Title: Os03g0322500 Os03g0322500 protein, Oryza sativa

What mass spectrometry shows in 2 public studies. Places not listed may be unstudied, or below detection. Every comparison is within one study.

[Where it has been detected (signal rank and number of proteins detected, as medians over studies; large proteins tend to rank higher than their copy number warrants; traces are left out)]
- cultured cells: #450 of 1900 (1 study)
- seed: #2100 of 6000 (1 study)

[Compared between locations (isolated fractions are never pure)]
- seed vs leaf, in Oryza sativa: 1.6× lower (n=3)